Title: DOCK8-AS1 – Uncharacterized protein DOCK8-AS1 in Homo sapiens

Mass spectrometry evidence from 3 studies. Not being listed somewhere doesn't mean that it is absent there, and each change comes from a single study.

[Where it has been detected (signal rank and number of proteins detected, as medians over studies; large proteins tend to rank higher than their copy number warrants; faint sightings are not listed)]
- Mast97 cells [#2900 of 8700 (1 study)]
- KCNR cells [#3100 of 8700 (1 study)]
- MAST109 cells [#3200 of 8700 (1 study)]
- kidney tubulointerstitium [#4200 of 6800 (1 study)]

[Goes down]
- human induced pluripotent stem cells 201B7 vs human dermal fibroblasts HDF1388 in culture | iPSC 201B7 vs parental dermal fibroblasts | quantified only in Fibroblasts (n=3)